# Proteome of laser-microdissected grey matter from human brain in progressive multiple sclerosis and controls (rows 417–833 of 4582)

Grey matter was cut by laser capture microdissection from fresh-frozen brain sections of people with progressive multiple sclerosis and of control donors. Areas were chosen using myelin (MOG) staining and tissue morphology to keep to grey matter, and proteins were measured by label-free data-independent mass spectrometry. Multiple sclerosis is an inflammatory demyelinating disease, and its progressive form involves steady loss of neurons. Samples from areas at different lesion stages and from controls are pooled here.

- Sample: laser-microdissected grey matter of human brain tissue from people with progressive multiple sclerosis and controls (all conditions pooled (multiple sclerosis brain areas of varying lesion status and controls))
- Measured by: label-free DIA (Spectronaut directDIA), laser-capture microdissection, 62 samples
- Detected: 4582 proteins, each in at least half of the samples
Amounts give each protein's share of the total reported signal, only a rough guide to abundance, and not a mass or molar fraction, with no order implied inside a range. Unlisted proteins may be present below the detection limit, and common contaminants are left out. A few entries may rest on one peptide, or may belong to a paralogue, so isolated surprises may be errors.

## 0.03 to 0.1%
- Acetyl-CoA acetyltransferase, mitochondrial (ACAT1)
- Acyl-coenzyme A thioesterase 13 (ACOT13)
- Alpha-adducin (ADD1)
- Adenosylhomocysteinase (AHCY)
- Aldo-keto reductase family 1 member B1 (AKR1B1)
- Aldehyde dehydrogenase, mitochondrial (ALDH2)
- Methylmalonate-semialdehyde/malonate-semialdehyde dehydrogenase [acylating], mitochondrial (ALDH6A1)
- AP-2 complex subunit alpha-2 (AP2A2)
- AP-2 complex subunit mu (AP2M1)
- AP-2 complex subunit sigma (AP2S1)
- MICOS complex subunit MIC26 (APOO)
- Actin-related protein 2/3 complex subunit 5-like protein (ARPC5L)
- Astrotactin-1 (ASTN1)
- Sodium/potassium-transporting ATPase subunit beta-2 (ATP1B2)
- V-type proton ATPase subunit H (ATP6V1H)
- Methylglutaconyl-CoA hydratase, mitochondrial (AUH)
- Breast carcinoma-amplified sequence 1 (BCAS1)
- Myc box-dependent-interacting protein 1 (BIN1)
- Bone morphogenetic protein receptor type-2 (BMPR2)
- Basigin (BSG)
- Voltage-dependent calcium channel subunit alpha-2/delta-1 (CACNA2D1)
- Cell adhesion molecule 3 (CADM3)
- Cullin-associated NEDD8-dissociated protein 1 (CAND1)
- Adenylyl cyclase-associated protein 2 (CAP2)
- T-complex protein 1 subunit beta (CCT2)
- Cofilin-2 (CFL2)
- Copine-5 (CPNE5)
- Alpha-crystallin B chain (CRYAB)
- Acyl-CoA-binding protein (DBI)
- Dynactin subunit 2 (DCTN2)
- Dihydrolipoyl dehydrogenase, mitochondrial (DLD)
- Auxilin (DNAJC6)
- Dynamin-1-like protein (DNM1L)
- Dihydropyrimidinase-related protein 4 (DPYSL4)
- Dynein light chain 2, cytoplasmic (DYNLL2)
- Enoyl-CoA hydratase, mitochondrial (ECHS1)
- EF-hand domain-containing protein D2 (EFHD2)
- Eukaryotic initiation factor 4A-I (EIF4A1)
- Fatty acid-binding protein, heart (FABP3)
- Fumarate hydratase, mitochondrial (FH)
- Neutral alpha-glucosidase AB (GANAB)
- Glyoxalase domain-containing protein 4 (GLOD4)
- Guanine nucleotide-binding protein G(q) subunit alpha (GNAQ)
- Gelsolin (GSN)
- Glutathione S-transferase Mu 2 (GSTM2)
- Histone H1.4 (H1-4)
- Hyaluronan and proteoglycan link protein 2 (HAPLN2)
- Hepatic and glial cell adhesion molecule (HEPACAM)
- Heterogeneous nuclear ribonucleoprotein D0 (HNRNPD)
- GTPase HRas (HRAS)
- Putative heat shock protein HSP 90-beta 4 (HSP90AB4P)
- Heat shock 70 kDa protein 4 (HSPA4)
- Heat shock protein 105 kDa (HSPH1)
- Intercellular adhesion molecule 5 (ICAM5)
- Isocitrate dehydrogenase [NAD] subunit alpha, mitochondrial (IDH3A)
- Immunoglobulin heavy constant alpha 1 (IGHA1)
- Keratin, type I cytoskeletal 19 (KRT19)
- LIM and SH3 domain protein 1 (LASP1)
- Mitochondrial proton/calcium exchanger protein (LETM1)
- Dual specificity mitogen-activated protein kinase kinase 1 (MAP2K1)
- Microtubule-associated protein 4 (MAP4)
- Microtubule associated protein RP/EB family member 3 (MAPRE3)
- Myelin-oligodendrocyte glycoprotein (MOG)
- Mitochondrial carrier homolog 1 (MTCH1)
- Beta-soluble NSF attachment protein (NAPB)
- NADH dehydrogenase [ubiquinone] 1 alpha subcomplex subunit 9, mitochondrial (NDUFA9)
- NADH dehydrogenase [ubiquinone] flavoprotein 1, mitochondrial (NDUFV1)
- Adaptin ear-binding coat-associated protein 1 (NECAP1)
- Neuronal cell adhesion molecule (NRCAM)
- Neurotrimin (NTM)
- Obg-like ATPase 1 (OLA1)
- Protein-arginine deiminase type-2 (PADI2)
- Platelet-activating factor acetylhydrolase IB subunit beta (PAFAH1B1)
- Phosphoenolpyruvate carboxykinase [GTP], mitochondrial (PCK2)
- ATP-dependent 6-phosphofructokinase, platelet type (PFKP)
- PiggyBac transposable element-derived protein 5 (PGBD5)
- Phospholipid phosphatase 3 (PLPP3)
- Ras-related protein Rab-11B (RAB11B)
- Ras-related protein Rab-2A (RAB2A)
- Ras-related protein Rab-5B (RAB5B)
- Rap1 GTPase-GDP dissociation stimulator 1 (RAP1GDS1)
- Radixin (RDX)
- Receptor expression-enhancing protein 5 (REEP5)
- Rabphilin-3A (RPH3A)
- Large ribosomal subunit protein eL29 (RPL29)
- Large ribosomal subunit protein eL6 (RPL6)
- Small ribosomal subunit protein uS11 (RPS14)
- Succinate dehydrogenase [ubiquinone] iron-sulfur subunit, mitochondrial (SDHB)
- SEC14-like protein 2 (SEC14L2)
- Methanethiol oxidase (SELENBP1)
- Septin-2 (SEPTIN2)
- Endophilin-B2 (SH3GLB2)
- Solute carrier family 12 member 5 (SLC12A5)
- Mitochondrial 2-oxoglutarate/malate carrier protein (SLC25A11)
- Amino acid transporter heavy chain SLC3A2 (SLC3A2)
- Sodium/calcium exchanger 2 (SLC8A2)
- Spartin (SPART)
- Single-stranded DNA-binding protein, mitochondrial (SSBP1)
- Succinate--CoA ligase [ADP-forming] subunit beta, mitochondrial (SUCLA2)
- TATA-binding protein-associated factor 2N (TAF15)
- Transaldolase (TALDO1)
- T-complex protein 1 subunit alpha (TCP1)
- Transmembrane protein 65 (TMEM65)
- Thymosin beta-10 (TMSB10)
- Ubiquitin-like modifier-activating enzyme 1 (UBA1)
- Ubiquitin-protein ligase E3A (UBE3A)
- Ubiquitin carboxyl-terminal hydrolase 5 (USP5)
- Synaptic vesicle membrane protein VAT-1 homolog (VAT1)
- WD repeat-containing protein 11 (WDR11)

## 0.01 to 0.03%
- Alpha-2-macroglobulin (A2M)
- Palmitoyl-protein thioesterase ABHD10, mitochondrial (ABHD10)
- Abl interactor 2 (ABI2)
- 3-ketoacyl-CoA thiolase, mitochondrial (ACAA2)
- Acyl-CoA-binding domain-containing protein 5 (ACBD5)
- Low molecular weight phosphotyrosine protein phosphatase (ACP1)
- Alpha-actinin-4 (ACTN4)
- Actin-related protein 3 (ACTR3)
- Actin-related protein 3B (ACTR3B)
- Beta-adducin (ADD2)
- Gamma-adducin (ADD3)
- S-adenosylhomocysteine hydrolase-like protein 1 (AHCYL1)
- Adenosylhomocysteinase 3 (AHCYL2)
- Activator of 90 kDa heat shock protein ATPase homolog 1 (AHSA1)
- Apoptosis-inducing factor 1, mitochondrial (AIFM1)
- GTP:AMP phosphotransferase AK3, mitochondrial (AK3)
- Adenylate kinase 4, mitochondrial (AK4)
- A-kinase anchor protein 12 (AKAP12)
- Alpha-aminoadipic semialdehyde dehydrogenase (ALDH7A1)
- 4-trimethylaminobutyraldehyde dehydrogenase (ALDH9A1)
- AMY1C
- Ankyrin-3 (ANK3)
- Annexin A11 (ANXA11)
- Annexin A7 (ANXA7)
- AP-3 complex subunit beta-2 (AP3B2)
- Acylamino-acid-releasing enzyme (APEH)
- Adipocyte plasma membrane-associated protein (APMAP)
- Apolipoprotein E (APOE)
- ADP-ribosylation factor GTPase-activating protein 1 (ARFGAP1)
- Actin-related protein 2/3 complex subunit 1A (ARPC1A)
- Actin-related protein 2/3 complex subunit 3 (ARPC3)
- Acid ceramidase (ASAH1)
- Plasma membrane calcium-transporting ATPase 2 (ATP2B2)
- Plasma membrane calcium-transporting ATPase 3 (ATP2B3)
- Plasma membrane calcium-transporting ATPase 4 (ATP2B4)
- ATP synthase F(1) complex subunit epsilon, mitochondrial (ATP5F1E/ATP5F1EP2)
- ATPase inhibitor, mitochondrial (ATP5IF1)
- ATP synthase peripheral stalk subunit F6, mitochondrial (ATP5PF)
- V-type proton ATPase subunit d 1 (ATP6V0D1)
- V-type proton ATPase subunit C 1 (ATP6V1C1)
- Phospholipid-transporting ATPase IA (ATP8A1)
- BAR/IMD domain-containing adapter protein 2 (BAIAP2)
- BPI fold-containing family A member 1 (BPIFA1)
- Carbonic anhydrase 1 (CA1)
- Calcyclin-binding protein (CACYBP)
- Cell adhesion molecule 4 (CADM4)
- Calcium-dependent secretion activator 1 (CADPS)
- Calreticulin (CALR)
- calcium/calmodulin-dependent protein kinase (CAMK2D)
- Calcium/calmodulin-dependent protein kinase type II subunit gamma (CAMK2G)
- Calnexin (CANX)
- F-actin-capping protein subunit beta (CAPZB)
- T-complex protein 1 subunit delta (CCT4)
- T-complex protein 1 subunit zeta (CCT6A)
- T-complex protein 1 subunit eta (CCT7)
- Cadherin-13 (CDH13)
- Charged multivesicular body protein 4b (CHMP4B)
- CDGSH iron-sulfur domain-containing protein 1 (CISD1)
- Claudin-11 (CLDN11)
- Clathrin light chain B (CLTB)
- UMP-CMP kinase (CMPK1)
- CB1 cannabinoid receptor-interacting protein 1 (CNRIP1)
- Contactin-associated protein-like 4 (CNTNAP4)
- Collagen alpha-1(IV) chain (COL4A1)
- Collagen alpha-2(IV) chain (COL4A2)
- Coactosin-like protein (COTL1)
- Cytochrome c oxidase subunit 7C, mitochondrial (COX7C)
- Crk-like protein (CRKL)
- Quinone oxidoreductase (CRYZ)
- Cystatin-B (CSTB)
- C-terminal-binding protein 1 (CTBP1)
- Catenin beta-1 (CTNNB1)
- Catenin delta-2 (CTNND2)
- Cathepsin B (CTSB)
- Cytochrome b5 type B (CYB5B)
- CYFIP-related Rac1 interactor B (CYRIB)
- Aspartate--tRNA ligase, cytoplasmic (DARS1)
- Serine/threonine-protein kinase DCLK1 (DCLK1)
- Serine/threonine-protein kinase DCLK2 (DCLK2)
- L-xylulose reductase (DCXR)
- D-dopachrome decarboxylase (DDT)
- 2,4-dienoyl-CoA reductase [(3E)-enoyl-CoA-producing], mitochondrial (DECR1)
- ATP-dependent RNA helicase DHX29 (DHX29)
- DnaJ homolog subfamily C member 5 (DNAJC5)
- A-type potassium channel modulatory protein DPP6 (DPP6)
- Destrin (DSTN)
- Cytoplasmic dynein 1 light intermediate chain 2 (DYNC1LI2)
- Dynein light chain 1, cytoplasmic (DYNLL1)
- NADH dehydrogenase [ubiquinone] 1 alpha subcomplex subunit 13 (E7ENQ6)
- 116 kDa U5 small nuclear ribonucleoprotein component (EFTUD2)
- EH domain-containing protein 1 (EHD1)
- Eukaryotic initiation factor 4A-II (EIF4A2)
- Eukaryotic translation initiation factor 4H (EIF4H)
- Eukaryotic translation initiation factor 5A-1 (EIF5A)
- Beta-enolase (ENO3)
- Erythrocyte membrane protein band 4.1 like 2 (EPB41L2)
- S-formylglutathione hydrolase (ESD)
- Ezrin (EZR)
- Fatty acid-binding protein 5 (FABP5)
- Fatty acid-binding protein, brain (FABP7)
- Protein FAM162A (FAM162A)
- Phenylalanine--tRNA ligase beta subunit (FARSB)
- Fatty acid synthase (FASN)
- F-box only protein 2 (FBXO2)
- Fibrinogen gamma chain (FGG)
- Four and a half LIM domains protein 1 (FHL1)
- Mitochondrial fission 1 protein (FIS1)
- Peptidyl-prolyl cis-trans isomerase FKBP1A (FKBP1A)
- Peptidyl-prolyl cis-trans isomerase FKBP2 (FKBP2)
- Flotillin-1 (FLOT1)
- Flotillin-2 (FLOT2)
- Gamma-aminobutyric acid type B receptor subunit 1 (GABBR1)
- Glycine--tRNA ligase (GARS1)
- Glutamine amidotransferase-like class 1 domain-containing protein 3, mitochondrial (GATD3)
- Guanine deaminase (GDA)
- Ganglioside-induced differentiation-associated protein 1-like 1 (GDAP1L1)
- ATPase GET3 (GET3)
- Lactoylglutathione lyase (GLO1)
- Guanine nucleotide-binding protein subunit alpha-11 (GNA11)
- Guanine nucleotide-binding protein G(z) subunit alpha (GNAZ)
- Guanine nucleotide-binding protein G(I)/G(S)/G(O) subunit gamma-3 (GNG3)
- Guanine nucleotide-binding protein G(I)/G(S)/G(O) subunit gamma-4 (GNG4)
- Guanine nucleotide-binding protein-like 1 (GNL1)
- Glycerol-3-phosphate dehydrogenase 1-like protein (GPD1L)
- Glycerol-3-phosphate dehydrogenase, mitochondrial (GPD2)
- Gephyrin (GPHN)
- Glutathione peroxidase 1 (GPX1)
- Growth factor receptor-bound protein 2 (GRB2)
- Glyoxylate reductase/hydroxypyruvate reductase (GRHPR)
- Glutathione S-transferase Mu 1 (GSTM1)
- Hydroxyacyl-coenzyme A dehydrogenase, mitochondrial (HADH)
- Trifunctional enzyme subunit alpha, mitochondrial (HADHA)
- Hydroxyacylglutathione hydrolase, mitochondrial (HAGH)
- Hyaluronan and proteoglycan link protein 1 (HAPLN1)
- Hemoglobin subunit delta (HBD)
- HIG1 domain family member 1A, mitochondrial (HIGD1A)
- Heterogeneous nuclear ribonucleoprotein A1 (HNRNPA1)
- Heterogeneous nuclear ribonucleoprotein A3 (HNRNPA3)
- Heterogeneous nuclear ribonucleoprotein R (HNRNPR)
- Heterogeneous nuclear ribonucleoprotein U (HNRNPU)
- Heterochromatin protein 1-binding protein 3 (HP1BP3)
- Hypoxanthine-guanine phosphoribosyltransferase (HPRT1)
- Heat shock 70 kDa protein 4L (HSPA4L)
- Isocitrate dehydrogenase [NAD] subunit gamma, mitochondrial (IDH3G)
- Immunoglobulin heavy constant gamma 2 (IGHG2)
- Immunoglobulin lambda constant 2 (IGLC2/IGLC3)
- Interleukin enhancer-binding factor 2 (ILF2)
- Inositol monophosphatase 1 (IMPA1)
- Inositol 1,4,5-trisphosphate-gated calcium channel ITPR2 (ITPR2)
- Uncharacterized protein KIAA0513 (KIAA0513)
- Kinesin-like protein KIF2A (KIF2A)
- Kinesin heavy chain isoform 5C (KIF5C)
- Importin subunit beta-1 (KPNB1)
- Leucine-rich glioma-inactivated protein 1 (LGI1)
- Leucine-rich repeat and immunoglobulin-like domain-containing nogo receptor-interacting protein 1 (LINGO1)
- Prelamin-A/C (LMNA)
- Lamin-B2 (LMNB2)
- Leucine-rich PPR motif-containing protein, mitochondrial (LRPPRC)
- Leucine-rich repeat-containing protein 47 (LRRC47)
- Myelin-associated glycoprotein (MAG)
- Amine oxidase [flavin-containing] B (MAOB)
- Microtubule-associated protein RP/EB family member 1 (MAPRE1)
- Microtubule-associated protein RP/EB family member 2 (MAPRE2)
- MARCKS-related protein (MARCKSL1)
- S-adenosylmethionine synthase isoform type-2 (MAT2A)
- NADP-dependent malic enzyme (ME1)
- Mitochondrial pyruvate carrier 1 (MPC1)
- Metallothionein-3 (MT3)
- Mitochondrial carrier homolog 2 (MTCH2)
- C-1-tetrahydrofolate synthase, cytoplasmic (MTHFD1)
- Myotrophin (MTPN)
- Myosin-9 (MYH9)
- Myosin regulatory light chain 12B (MYL12B/MYL12A)
- Unconventional myosin-Va (MYO5A)
- Myoferlin (MYOF)
- Alpha-soluble NSF attachment protein (NAPA)
- Asparagine--tRNA ligase, cytoplasmic (NARS1)
- NAD(P)H-hydrate epimerase (NAXE)
- Neural cell adhesion molecule 2 (NCAM2)
- Neurocan core protein (NCAN)
- Nck-associated protein 1 (NCKAP1)
- Neuronal calcium sensor 1 (NCS1)
- Protein NDRG4 (NDRG4)
- NADH dehydrogenase [ubiquinone] 1 alpha subcomplex subunit 11 (NDUFA11)
- NADH dehydrogenase [ubiquinone] 1 alpha subcomplex subunit 13 (NDUFA13)
- NADH dehydrogenase [ubiquinone] 1 alpha subcomplex subunit 5 (NDUFA5)
- NADH dehydrogenase [ubiquinone] 1 alpha subcomplex subunit 7 (NDUFA7)
- NADH dehydrogenase [ubiquinone] 1 beta subcomplex subunit 1 (NDUFB1)
- NADH dehydrogenase [ubiquinone] 1 beta subcomplex subunit 3 (NDUFB3)
- NADH dehydrogenase [ubiquinone] 1 beta subcomplex subunit 4 (NDUFB4)
- NADH dehydrogenase [ubiquinone] 1 beta subcomplex subunit 6 (NDUFB6)
- NADH dehydrogenase [ubiquinone] 1 beta subcomplex subunit 8, mitochondrial (NDUFB8)
- NADH dehydrogenase [ubiquinone] 1 beta subcomplex subunit 9 (NDUFB9)
- NADH dehydrogenase [ubiquinone] iron-sulfur protein 4, mitochondrial (NDUFS4)
- NADH dehydrogenase [ubiquinone] iron-sulfur protein 7, mitochondrial (NDUFS7)
- Magnesium-dependent phosphatase 1 (NEDD8-MDP1)
- Neuronal growth regulator 1 (NEGR1)
- NIF3-like protein 1 (NIF3L1)
- Nucleophosmin (NPM1)
- Bis(5'-nucleosyl)-tetraphosphatase [asymmetrical] (NUDT2)
- Oligodendrocyte-myelin glycoprotein (OMG)
- Oxidation resistance protein 1 (OXR1)
- Polyadenylate-binding protein 1 (PABPC1)
- Phosphofurin acidic cluster sorting protein 1 (PACS1)
- Platelet-activating factor acetylhydrolase IB subunit alpha2 (PAFAH1B2)
- Platelet-activating factor acetylhydrolase IB subunit alpha1 (PAFAH1B3)
- Poly(rC)-binding protein 1 (PCBP1)
- Poly(rC)-binding protein 2 (PCBP2)
- Programmed cell death 6-interacting protein (PDCD6IP)
- Pyruvate dehydrogenase E1 component subunit alpha, somatic form, mitochondrial (PDHA1)
- Pyridoxal kinase (PDXK)
- Phosphoglucomutase-1 (PGM1)
- Glucose 1,6-bisphosphate synthase (PGM2L1)
- Phosphatidylinositol 5-phosphate 4-kinase type-2 alpha (PIP4K2A)
- 5'-3' exonuclease PLD3 (PLD3)
- Plasmolipin (PLLP)
- Protein phosphatase 1H (PPM1H)
- Serine/threonine-protein phosphatase PP1-alpha catalytic subunit (PPP1CA)
- Protein phosphatase 3 catalytic subunit alpha (PPP3CA)
- PRA1 family protein 2 (PRAF2)
- Prolyl endopeptidase (PREP)
- cAMP-dependent protein kinase type II-alpha regulatory subunit (PRKAR2A)
- cAMP-dependent protein kinase type II-beta regulatory subunit (PRKAR2B)
- Protein kinase C beta type (PRKCB)
- Major prion protein (PRNP)
- Peroxiredoxin-like 2A (PRXL2A)
- Phosphoserine aminotransferase (PSAT1)
- PH and SEC7 domain-containing protein 3 (PSD3)
- Proteasome subunit alpha type-1 (PSMA1)
- Proteasome subunit alpha type-7 (PSMA7)
- Proteasome subunit beta type-1 (PSMB1)
- 26S proteasome regulatory subunit 6A (PSMC3)
- Prostaglandin E synthase 3 (PTGES3)
- Prothymosin alpha (PTMA)
- Receptor-type tyrosine-protein phosphatase zeta (PTPRZ1)
- Transcriptional activator protein Pur-alpha (PURA)
- Ras-related protein Rab-14 (RAB14)
- Ras-related protein Rab-18 (RAB18)
- Ras-related protein Rab-3C (RAB3C)
- Ras-related protein Rab-5A (RAB5A)
- Ras-related protein Ral-A (RALA)
- Ras-related protein Ral-B (RALB)
- Ras-related protein Rap-1b (RAP1B)
- Ras-related protein Rap-2a (RAP2A)
- 2-iminobutanoate/2-iminopropanoate deaminase (RIDA)
- Large ribosomal subunit protein uL11 (RPL12)
- Large ribosomal subunit protein eL18 (RPL18)
- Large ribosomal subunit protein eL22 (RPL22)
- Large ribosomal subunit protein uL23 (RPL23A)
- Large ribosomal subunit protein uL15 (RPL27A)
- Large ribosomal subunit protein eL30 (RPL30)
- Large ribosomal subunit protein uL30 (RPL7)
- Small ribosomal subunit protein eS10 (RPS10-NUDT3)
- Small ribosomal subunit protein uS17 (RPS11)
- Small ribosomal subunit protein uS15 (RPS13)
- Small ribosomal subunit protein eS6 (RPS6)
- Small ribosomal subunit protein uS2 (RPSA)
- Reticulon-4 receptor (RTN4R)
- Protein S100-A13 (S100A13)
- Small COPII coat GTPase SAR1A (SAR1A)
- Serine--tRNA ligase, cytoplasmic (SARS1)
- Secretory carrier-associated membrane protein 1 (SCAMP1)
- Saccharopine dehydrogenase-like oxidoreductase (SCCPDH)
- Secretogranin-2 (SCG2)
- Succinate dehydrogenase [ubiquinone] flavoprotein subunit, mitochondrial (SDHA)
- Septin-6 (SEPTIN6)
- Serpin B6 (SERPINB6)
- Splicing factor, proline- and glutamine-rich (SFPQ)
- SH3-containing GRB2-like protein 3-interacting protein 1 (SGIP1)
- Adapter SH3BGRL (SH3BGRL)
- Endophilin-A2 (SH3GL1)
- Endophilin-A3 (SH3GL3)
- NAD-dependent protein deacetylase sirtuin-2 (SIRT2)
- Solute carrier family 25 member 10 (SLC25A10)
- Mitochondrial glutamate carrier 1 (SLC25A22)
- Electrogenic sodium bicarbonate cotransporter 1 (SLC4A4)
- Sodium-dependent neutral amino acid transporter SLC6A17 (SLC6A17)
- Small nuclear ribonucleoprotein Sm D3 (SNRPD3)
- Sorting nexin-3 (SNX3)
- Cytospin-B (SPECC1)
- Serine/arginine-rich splicing factor 1 (SRSF1)
- Serine/arginine-rich splicing factor 7 (SRSF7)
- Stress-induced-phosphoprotein 1 (STIP1)
- Protein stum homolog (STUM)
- Syntaxin-12 (STX12)
- Succinate--CoA ligase [ADP/GDP-forming] subunit alpha, mitochondrial (SUCLG1)
- Synaptic vesicle glycoprotein 2B (SV2B)
- Small VCP/p97-interacting protein (SVIP)
- Synaptopodin (SYNPO)
- Tubulin-folding cofactor B (TBCB)
- Talin-2 (TLN2)
- Transmembrane protein 126A (TMEM126A)
- Thiol S-methyltransferase TMT1A (TMT1A)
- Tripartite motif-containing protein 2 (TRIM2)
- Protein tweety homolog 1 (TTYH1)
- Thioredoxin-like protein 1 (TXNL1)
- Ubiquitin-conjugating enzyme E2 K (UBE2K)
- Ubiquitin-conjugating enzyme E2 variant 1 (UBE2V1)
- UTP--glucose-1-phosphate uridylyltransferase (UGP2)
- Cytochrome b-c1 complex subunit 9 (UQCR10)
- Cytochrome b-c1 complex subunit 7 (UQCRB)
- Cytochrome b-c1 complex subunit 6, mitochondrial (UQCRH)
- Cytochrome b-c1 complex subunit 8 (UQCRQ)
- Ubiquitin carboxyl-terminal hydrolase 14 (USP14)
- Non-selective voltage-gated ion channel VDAC3 (VDAC3)
- Vacuolar protein sorting-associated protein 26A (VPS26A)
- Vacuolar protein sorting-associated protein 35 (VPS35)
- X-ray repair cross-complementing protein 6 (XRCC6)